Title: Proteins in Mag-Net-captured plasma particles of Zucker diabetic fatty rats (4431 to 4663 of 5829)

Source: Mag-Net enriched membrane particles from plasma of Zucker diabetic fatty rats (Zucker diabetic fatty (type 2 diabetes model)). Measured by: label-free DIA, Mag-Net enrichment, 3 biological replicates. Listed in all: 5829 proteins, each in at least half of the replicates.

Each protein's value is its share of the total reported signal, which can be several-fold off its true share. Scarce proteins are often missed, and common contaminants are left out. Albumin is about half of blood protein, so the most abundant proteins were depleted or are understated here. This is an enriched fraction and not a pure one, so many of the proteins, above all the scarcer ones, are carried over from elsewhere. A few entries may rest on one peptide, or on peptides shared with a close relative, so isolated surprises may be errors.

4431. Phosphatidylinositol 4-phosphate 5-kinase type-1 alpha (Pip5k1a): 4.5 ppm
4432. Zinc finger FYVE-type containing 1 (Zfyve1): 4.5 ppm
4433. ER lumen protein-retaining receptor 1 (Kdelr1): 4.5 ppm
4434. Sidekick cell adhesion molecule 1 (Sdk1): 4.4 ppm
4435. CD40 ligand (Cd40lg): 4.4 ppm
4436. Tudor domain-containing protein 3 (Tdrd3): 4.4 ppm
4437. Argininosuccinate lyase (Asl): 4.4 ppm
4438. Adhesion G protein-coupled receptor L1 (Adgrl1): 4.4 ppm
4439. glutaminyl-peptide cyclotransferase (Qpctl): 4.4 ppm
4440. Acetyl-coenzyme A synthetase (Acss1): 4.4 ppm
4441. Cytochrome P450 2C55 (Cyp2c55): 4.4 ppm
4442. serine--tRNA ligase (Sars2): 4.4 ppm
4443. Transmembrane emp24 domain-containing protein 3 (Tmed3): 4.4 ppm
4444. Acyl-coenzyme A diphosphatase NUDT19 (Nudt19): 4.4 ppm
4445. Serine protease hepsin (Hpn): 4.4 ppm
4446. FERRY endosomal RAB5 effector complex subunit 3 (Ferry3): 4.4 ppm
4447. DEAH-box helicase 32 (putative) (Dhx32): 4.4 ppm
4448. GrpE protein homolog 1, mitochondrial (Grpel1): 4.4 ppm
4449. Islet cell autoantigen 1 (Ica1): 4.4 ppm
4450. Transcription factor NF-E2 45 kDa subunit (Nfe2): 4.4 ppm
4451. Growth differentiation factor 2 (Gdf2): 4.4 ppm
4452. Mitochondrial import inner membrane translocase subunit Tim21 (Timm21): 4.4 ppm
4453. TATA-box binding protein associated factor 15 (Taf15): 4.4 ppm
4454. Hermansky-Pudlak syndrome 3 protein homolog (Hps3): 4.4 ppm
4455. COMM domain containing 6 (Commd6): 4.4 ppm
4456. Charged multivesicular body protein 6 (Chmp6): 4.4 ppm
4457. Multiple coagulation factor deficiency protein 2 homolog (Mcfd2): 4.4 ppm
4458. 10-formyltetrahydrofolate dehydrogenase (Aldh1l2): 4.4 ppm
4459. Family with sequence similarity 210, member B (Fam210b): 4.4 ppm
4460. Transmembrane and coiled-coil domain family 1 (Tmcc1): 4.4 ppm
4461. Golgi associated, gamma adaptin ear containing, ARF binding protein 1 (Gga1): 4.4 ppm
4462. Phosphatidylinositol glycan anchor biosynthesis, class H (Pigh): 4.4 ppm
4463. SUMO-conjugating enzyme UBC9 (Ube2i): 4.4 ppm
4464. Membrane associated ring-CH-type finger 8 (Marchf8): 4.4 ppm
4465. Serine/threonine-protein kinase D2 (Prkd2): 4.4 ppm
4466. RAS related 2 (Rras2): 4.4 ppm
4467. Similar to RIKEN cDNA D630029K19 (Bltp1): 4.3 ppm
4468. Ig-like domain-containing protein (LOC100361324): 4.3 ppm
4469. TRAF family member-associated NFKB activator (Tank): 4.3 ppm
4470. Tudor domain-containing protein 7 (Tdrd7): 4.3 ppm
4471. Guanine nucleotide-binding protein subunit alpha-11 (Gna11): 4.3 ppm
4472. Glycophorin-C (Gypc): 4.3 ppm
4473. E3 ubiquitin-protein ligase RNF114 (Rnf114): 4.3 ppm
4474. Interleukin-22 receptor subunit alpha-2 (Il22ra2): 4.3 ppm
4475. Large ribosomal subunit protein uL2m (Mrpl2): 4.3 ppm
4476. Glandular kallikrein-12, submandibular/renal (Klk12): 4.3 ppm
4477. Gasdermin A (Gsdma): 4.3 ppm
4478. Mitochondrial inner membrane m-AAA protease component paraplegin (Spg7): 4.3 ppm
4479. T-cell immunomodulatory protein (Itfg1): 4.3 ppm
4480. Alanine--tRNA ligase, mitochondrial (Aars2): 4.3 ppm
4481. Rabenosyn, RAB effector (Rbsn): 4.3 ppm
4482. DIS3-like exonuclease 1 (Dis3l): 4.3 ppm
4483. ATP-dependent zinc metalloprotease YME1L1 (Yme1l1): 4.3 ppm
4484. Ig-like domain-containing protein (ENSRNOG00000070455): 4.3 ppm
4485. KRHB6_HUMAN: 4.3 ppm
4486. Secernin-1 (Scrn1): 4.3 ppm
4487. RAN binding protein 9 (Ranbp9): 4.3 ppm
4488. Iduronate 2-sulfatase (Ids): 4.3 ppm
4489. Galactose-1-phosphate uridylyltransferase (Galt): 4.3 ppm
4490. Arylamine N-acetyltransferase 2 (Nat2): 4.3 ppm
4491. Sorting nexin 14 (Snx14): 4.3 ppm
4492. Angel homolog 2 (Angel2): 4.3 ppm
4493. tRNA nucleotidyl transferase 1 (Trnt1): 4.3 ppm
4494. Actin-binding LIM protein 1 (Ablim1): 4.3 ppm
4495. Uncharacterized protein C6orf136 homolog (Q6MG12): 4.3 ppm
4496. Lamina-associated polypeptide 2, isoform beta (Tmpo): 4.3 ppm
4497. Ribulose-phosphate 3-epimerase (Rpe): 4.3 ppm
4498. Iron-sulfur cluster assembly enzyme (Iscu): 4.3 ppm
4499. WW domain binding protein VOPP1 (Vopp1): 4.3 ppm
4500. Nuclear pore complex protein Nup155 (Nup155): 4.3 ppm
4501. F-box only protein 25 (Fbxo25): 4.3 ppm
4502. Adhesion G protein-coupled receptor L2 (Adgrl2): 4.3 ppm
4503. Ubiquitin-like 7 (Ubl7): 4.3 ppm
4504. ATP-binding cassette, subfamily G (WHITE), member 3-like 3 (Abcg3l3): 4.2 ppm
4505. Hepcidin (Hamp): 4.2 ppm
4506. Transcobalamin-2 (Tcn2): 4.2 ppm
4507. ATP synthase F(0) complex subunit a (Mt-atp6): 4.2 ppm
4508. Butyrophilin like 10 (Btnl10): 4.2 ppm
4509. Max dimerization protein 3 (Rab24): 4.2 ppm
4510. Phosphatidylserine synthase 1 (Ptdss1): 4.2 ppm
4511. Sharpin (Sharpin): 4.2 ppm
4512. Heterogeneous nuclear ribonucleoproteins A2/B1 (Hnrnpa2b1): 4.2 ppm
4513. mannosyl-glycoprotein endo-beta-N-acetylglucosaminidase (Engase): 4.2 ppm
4514. Small nuclear ribonucleoprotein Sm D2 (Snrpd2l): 4.2 ppm
4515. Structural maintenance of chromosomes protein 5 (Smc5): 4.2 ppm
4516. Adhesion G-protein coupled receptor G2 (Adgrg2): 4.2 ppm
4517. Piezo-type mechanosensitive ion channel component (Piezo2): 4.2 ppm
4518. Exosome component 8 (Exosc8): 4.2 ppm
4519. Mitochondrial ribosomal protein L19 (Mrpl19): 4.2 ppm
4520. Bifunctional UDP-N-acetylglucosamine 2-epimerase/N-acetylmannosamine kinase (Gne): 4.2 ppm
4521. Ubiquitin-associated protein 2 (Ubap2): 4.2 ppm
4522. Chondroitin sulfate proteoglycan 5 (Cspg5): 4.2 ppm
4523. Phosphatase and actin regulator 2 (Phactr2): 4.2 ppm
4524. Epithelial discoidin domain-containing receptor 1 (Ddr1): 4.2 ppm
4525. DnaJ heat shock protein family (Hsp40) member C21 (Dnajc21): 4.2 ppm
4526. Family with sequence similarity 126, member B (Hycc2): 4.2 ppm
4527. N-acylethanolamine-hydrolyzing acid amidase (Naaa): 4.2 ppm
4528. N-chimaerin (Chn1): 4.2 ppm
4529. Pleckstrin homology domain-containing family O member 1 (Plekho1): 4.2 ppm
4530. Heterogeneous nuclear ribonucleoprotein A1 (Hnrnpa1): 4.2 ppm
4531. TANK-binding kinase 1 (Tbk1): 4.2 ppm
4532. RING-type E3 ubiquitin transferase (Mul1): 4.2 ppm
4533. Solute carrier family 35 member B4 (Slc35b4): 4.2 ppm
4534. Heterogeneous nuclear ribonucleoprotein D-like (Hnrnpdl): 4.2 ppm
4535. Ig-like domain-containing protein (ENSRNOG00000065237): 4.2 ppm
4536. Serine/threonine-protein kinase Nek7 (Nek7): 4.2 ppm
4537. Ubiquitin family domain containing 1 (Ubfd1): 4.2 ppm
4538. RAN binding protein 2 (Ranbp2): 4.1 ppm
4539. Tyrosine-protein kinase (Jak1): 4.1 ppm
4540. Basal cell adhesion molecule (Bcam): 4.1 ppm
4541. Fibroblast activation protein, alpha (Fap): 4.1 ppm
4542. Protein RIC1 homolog (Ric1): 4.1 ppm
4543. Septin-8 (Septin8): 4.1 ppm
4544. Lipid droplet assembly factor 1 (Ldaf1): 4.1 ppm
4545. Activated RNA polymerase II transcriptional coactivator p15 (Sub1): 4.1 ppm
4546. N(alpha)-acetyltransferase 50, NatE catalytic subunit (Naa50): 4.1 ppm
4547. Casein kinase I isoform alpha (Csnk1a1): 4.1 ppm
4548. Transmembrane 7 superfamily member 2 (Tm7sf2): 4.1 ppm
4549. Keratinocyte differentiation-associated protein (Krtdap): 4.1 ppm
4550. Anamorsin (Ciapin1): 4.1 ppm
4551. Prolyl 3-hydroxylase 1 (P3h1): 4.1 ppm
4552. Serine/threonine-protein phosphatase 5 (Ppp5c): 4.1 ppm
4553. Retinol dehydrogenase 7 (Rdh7): 4.1 ppm
4554. Large ribosomal subunit protein mL46 (Mrpl46): 4.1 ppm
4555. Bone marrow proteoglycan (Prg2): 4.1 ppm
4556. CCR4-NOT transcription complex subunit 9 (Cnot9): 4.1 ppm
4557. Solute carrier family 12 member 9 (Slc12a9): 4.1 ppm
4558. Serine hydrolase RBBP9 (Rbbp9): 4.1 ppm
4559. Pro-cathepsin H (Ctsh): 4.1 ppm
4560. Glyceraldehyde 3-phosphate dehydrogenase NAD(P) binding domain-containing protein (ENSRNOG00000069655): 4.1 ppm
4561. Crumbs cell polarity complex component 2 (Crb2): 4.1 ppm
4562. Poly [ADP-ribose] polymerase (Tnks): 4.1 ppm
4563. Transmembrane protein 135 (Tmem135): 4.1 ppm
4564. T-cell surface antigen CD2 (Cd2): 4.1 ppm
4565. Arsenite methyltransferase (As3mt): 4.1 ppm
4566. Protein RFT1 homolog (Rft1): 4 ppm
4567. Cyclin dependent kinase inhibitor (Cdkn1b): 4 ppm
4568. Huntingtin interacting protein 1 (Hip1): 4 ppm
4569. Endothelial differentiation-related factor 1 (Edf1): 4 ppm
4570. Spondin-1 (Spon1): 4 ppm
4571. Structural maintenance of chromosomes protein (Smc2): 4 ppm
4572. Insulin-like growth factor-binding protein 4 (Igfbp4): 4 ppm
4573. COMM domain containing 4 (Commd4): 4 ppm
4574. Nonsense-mediated mRNA decay factor SMG9 (Smg9): 4 ppm
4575. Mitochondrial dynamics protein MID51 (Mief1): 4 ppm
4576. Cadherin 11 (Cdh11): 4 ppm
4577. Sodium bicarbonate cotransporter 3 (Slc4a7): 4 ppm
4578. NADH dehydrogenase [ubiquinone] 1 alpha subcomplex assembly factor 4 (Ndufaf4): 4 ppm
4579. CREB regulated transcription coactivator 3 (Crtc3): 4 ppm
4580. GPI-anchor transamidase (Pigk): 4 ppm
4581. Microsomal glutathione S-transferase 1 (Mgst1): 4 ppm
4582. Tyrosine-protein phosphatase non-receptor type 7 (Ptpn7): 4 ppm
4583. NADH:ubiquinone oxidoreductase complex assembly factor 2 (Ndufaf2): 4 ppm
4584. CAP-Gly domain-containing linker protein 1 (Clip1): 4 ppm
4585. PEST proteolytic signal-containing nuclear protein (Pcnp): 4 ppm
4586. SMCR8-C9orf72 complex subunit (Smcr8): 4 ppm
4587. Y-box-binding protein 1 (Ybx1): 4 ppm
4588. Superkiller complex protein 8 (Skic8): 4 ppm
4589. RING-type E3 ubiquitin transferase (Trim21): 4 ppm
4590. AVL9 cell migration associated (Avl9): 4 ppm
4591. Transmembrane protein 94 (Tmem94): 4 ppm
4592. High mobility group protein B2 (Hmgb2): 4 ppm
4593. Cadherin 19 (Cdh19): 4 ppm
4594. Torsin-2A (Tor2a): 4 ppm
4595. OXA1L, mitochondrial inner membrane protein (Oxa1l): 4 ppm
4596. Toll/interleukin-1 receptor domain-containing adapter protein (Tirap): 4 ppm
4597. REL proto-oncogene, NF-kB subunit (Rel): 4 ppm
4598. Ataxin-3 (Atxn3): 4 ppm
4599. Mitochondrial ribosomal protein L45 (Mrpl45): 4 ppm
4600. Ankyrin repeat domain 44 (Ankrd44): 4 ppm
4601. Dedicator of cytokinesis 2 (Dock2): 4 ppm
4602. NFKB inhibitor epsilon (Nfkbie): 3.9 ppm
4603. Lysosomal membrane ascorbate-dependent ferrireductase CYB561A3 (Cyb561a3): 3.9 ppm
4604. Ester hydrolase C11orf54 homolog (Q5U2Q3): 3.9 ppm
4605. Solute carrier family 35, member E2B (Slc35e2b): 3.9 ppm
4606. Nucleotide binding protein-like (Nubpl): 3.9 ppm
4607. L-aminoadipate-semialdehyde dehydrogenase-phosphopantetheinyl transferase (Aasdhppt): 3.9 ppm
4608. Kinesin-like protein KIFC1 (Kifc1): 3.9 ppm
4609. Gephyrin (Gphn): 3.9 ppm
4610. CREB-regulated transcription coactivator 1 (Crtc1): 3.9 ppm
4611. ATP-dependent RNA helicase SUPV3L1, mitochondrial (Supv3l1): 3.9 ppm
4612. L-2-hydroxyglutarate dehydrogenase (L2hgdh): 3.9 ppm
4613. Pre-B-cell leukemia transcription factor-interacting protein 1 (Pbxip1): 3.9 ppm
4614. LisH domain-containing protein ARMC9 (Armc9): 3.9 ppm
4615. Metal transporter (Cnnm3): 3.9 ppm
4616. Ig-like domain-containing protein (ENSRNOG00000070134): 3.9 ppm
4617. RAC-alpha serine/threonine-protein kinase (Akt1): 3.9 ppm
4618. CCR4-NOT transcription complex, subunit 4 (Cnot4): 3.9 ppm
4619. Nuclear autoantigenic sperm protein (Nasp): 3.9 ppm
4620. Elastin microfibril interfacer 2 (Emilin2): 3.9 ppm
4621. Glycogen phosphorylase, muscle form (Pygm): 3.9 ppm
4622. Mitochondrial thiamine pyrophosphate carrier (Slc25a19): 3.9 ppm
4623. PPFIA binding protein 1 (Ppfibp1): 3.9 ppm
4624. Transmembrane protein 214 (Tmem214): 3.9 ppm
4625. Tubulin, gamma complex associated protein 6 (Tubgcp6): 3.9 ppm
4626. Aminopeptidase B (Rnpep): 3.9 ppm
4627. Sulfatase modifying factor 2 (Sumf2): 3.9 ppm
4628. Ras-related protein Rab-3A (Rab3a): 3.9 ppm
4629. Seizure related 6 homolog like 2 (Sez6l2): 3.9 ppm
4630. Linker for activation of T-cells family member 2 (Lat2): 3.9 ppm
4631. CD302 antigen (Cd302): 3.9 ppm
4632. Ataxin 2 (Atxn2): 3.8 ppm
4633. Mitochondrial ribosomal protein L1 (Mrpl1): 3.8 ppm
4634. SH3 domain-containing YSC84-like protein 1 (Sh3yl1): 3.8 ppm
4635. C-type lectin domain containing 16A (Clec16a): 3.8 ppm
4636. Receptor expression-enhancing protein 4 (Reep4): 3.8 ppm
4637. DNA topoisomerase (Top3b): 3.8 ppm
4638. Single Ig IL-1-related receptor (Sigirr): 3.8 ppm
4639. Regulator of microtubule dynamics protein 2 (Rmdn2): 3.8 ppm
4640. Cyclic AMP-dependent transcription factor ATF-6 alpha (Atf6): 3.8 ppm
4641. Fatty acyl-CoA reductase 1 (Far1): 3.8 ppm
4642. E3 ubiquitin-protein ligase RNF10 (Rnf10): 3.8 ppm
4643. Tia1 cytotoxic granule-associated RNA binding protein-like 1 (Tial1): 3.8 ppm
4644. Lipase member H (Liph): 3.8 ppm
4645. Hydroxyacylglutathione hydrolase, mitochondrial (Hagh): 3.8 ppm
4646. Malonyl-CoA decarboxylase, mitochondrial (Mlycd): 3.8 ppm
4647. Disintegrin and metalloproteinase domain-containing protein 15 (Adam15): 3.8 ppm
4648. Lamin-B1 (Lmnb1): 3.8 ppm
4649. Inactive rhomboid protein (Rhbdf2): 3.8 ppm
4650. TNF superfamily member 14 (Tnfsf14): 3.8 ppm
4651. PX domain-containing protein 1 (Pxdc1): 3.8 ppm
4652. 3-keto-steroid reductase/17-beta-hydroxysteroid dehydrogenase 7 (Hsd17b7): 3.8 ppm
4653. Pleckstrin homology domain containing A7 (Plekha7): 3.8 ppm
4654. Tenomodulin (Tnmd): 3.8 ppm
4655. Sorbin and SH3 domain-containing protein 1 (Sorbs1): 3.8 ppm
4656. tRNA 4-demethylwyosine synthase (AdoMet-dependent) (Tyw1): 3.8 ppm
4657. GRB2-associated binding protein 1 (Gab1): 3.8 ppm
4658. Contactin associated protein 2 (Cntnap2): 3.8 ppm
4659. Small ArfGAP2 (Smap2): 3.8 ppm
4660. Cathepsin E (Ctse): 3.8 ppm
4661. Transport and golgi organization 2 homolog (Tango2): 3.8 ppm
4662. Deoxyribonuclease-1-like 1 (Dnase1l1): 3.8 ppm
4663. Solute carrier family 39 member 10 (Slc39a10): 3.8 ppm